Danio rerio si:ch211-125o16.4 (Uncharacterized protein)

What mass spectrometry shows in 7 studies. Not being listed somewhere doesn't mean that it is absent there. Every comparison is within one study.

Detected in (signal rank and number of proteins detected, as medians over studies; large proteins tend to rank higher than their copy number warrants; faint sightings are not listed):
- sperm | #890 of 4700 (1 study)
- larval trunk | #1000 of 5700 (1 study)
- larva | #1000 of 6000 (1 study)
- embryo | #1400 of 4600 (2 studies, 580 to 2200)
- atrium | #3100 of 5300 (1 study)
- liver | #3500 of 5200 (1 study)

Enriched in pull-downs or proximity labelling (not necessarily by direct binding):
- BONCAT (DBCO-agarose click) pull-downs from whole zebrafish larvae; AHA-labeled (12 h, day) vs unlabeled control: quantified only in AHA day (n=3)